Title: SAOUHSC_02417 (Iron-sulfur cluster carrier protein) in Staphylococcus aureus [Q2FW86]

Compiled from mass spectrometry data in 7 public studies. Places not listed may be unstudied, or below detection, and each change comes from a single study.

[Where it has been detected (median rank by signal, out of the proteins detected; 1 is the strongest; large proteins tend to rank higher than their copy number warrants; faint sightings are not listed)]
  cultured cells | #370 of 1500 (6 studies, 190 to 530)

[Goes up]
  monensin-resistant mutant 1 vs susceptible parent strain — Staphylococcus aureus USA300 JE2 strains grown in Mueller-Hinton broth — 1.5× (n=2)
  monensin-resistant mutant 2 vs susceptible parent strain — Staphylococcus aureus USA300 JE2 strains grown in Mueller-Hinton broth — 1.5× (n=2)
  monensin-resistant mutant 4 vs susceptible parent strain — Staphylococcus aureus USA300 JE2 strains grown in Mueller-Hinton broth — 1.4× (n=2)